# Eukaryotic initiation factor 4A-III homolog (EIF4A3) in Arabidopsis thaliana [Q94A52]

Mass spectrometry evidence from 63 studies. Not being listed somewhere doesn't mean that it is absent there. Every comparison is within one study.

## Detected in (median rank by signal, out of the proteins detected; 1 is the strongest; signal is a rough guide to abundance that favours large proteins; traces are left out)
* root	rank 400 of 5700 (6 studies, 200 to 970)
* mature pollen	rank 490 of 3700 (1 study)
* cell suspension culture	rank 570 of 4800 (1 study)
* cultured cells	rank 620 of 3500 (3 studies, 420 to 850)
* shoot	rank 700 of 4400 (5 studies, 360 to 1400)
* seed	rank 860 of 4600 (2 studies, 830 to 880)
* whole plant	rank 1200 of 4600 (5 studies, 1100 to 4800)
* seedling	rank 1100 of 3800 (19 studies, middle half 970 to 1200)
* embryo	rank 770 of 1900 (1 study)
* dry seed	rank 940 of 2800 (1 study)
* seedling (Arabidopsis thaliana with Actinacidiphila bryophytorum)	rank 1000 of 2400 (1 study)
* leaf	rank 1200 of 2700 (10 studies, middle half 1100 to 1400)
* leaf epidermis	rank 1400 of 3700 (1 study)
* seedling (Arabidopsis thaliana with Actinacidiphila cocklensis)	rank 1200 of 2400 (1 study)
* rosette	rank 1500 of 3100 (4 studies, 650 to 2000)
* leaf epidermis (Arabidopsis thaliana with Fusarium graminearum)	rank 2100 of 3600 (1 study)

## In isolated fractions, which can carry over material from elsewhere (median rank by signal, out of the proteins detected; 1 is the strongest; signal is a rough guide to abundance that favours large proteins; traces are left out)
* inflorescence, nuclei-enriched extract	rank 140 of 3200 (1 study)
* leaf nuclei, nuclear extract	rank 290 of 1600 (1 study)
* cell suspension culture, soluble fraction	rank 780 of 6000 (1 study)
* shoot, thylakoids	rank 670 of 2600 (1 study)
* cultured cells, clathrin-coated vesicles	rank 800 of 3400 (1 study)
* seed, polysomes	rank 1100 of 5300 (1 study)
* seed, monosomes	rank 1300 of 6300 (1 study)

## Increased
* leaves of 28-day-old Arabidopsis thaliana plants | pNHP1 line vs wild type | 1.6× (n=3)
* leaves of 28-day-old Arabidopsis thaliana plants | pNHP2 line vs wild type | 1.6× (n=3)

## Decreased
* Arabidopsis thaliana plants | carbon starvation vs control with carbon, in atg7 knockout | 1.5× (n=4)

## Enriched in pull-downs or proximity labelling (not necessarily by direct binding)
* anti-FLAG pull-downs from flowers of Arabidopsis thaliana | NRPD1-3xFLAG pull-down vs nrpd1-3 mutant without tag | 2.6× (n=3)
* formaldehyde-crosslinked seedlings of Arabidopsis thaliana, snRNA pull-downs with biotinylated antisense oligonucleotides | U1 snRNA pull-down vs lacZ control oligonucleotide | quantified only in U1 snRNA (n=3)
* anti-GFP pull-downs from nucleus-enriched extracts of 10-day-old Arabidopsis thaliana seedlings | ACINUS-VENUS-TurboID pull-down vs YFP-TurboID control pull-down | 8.9× (n=3)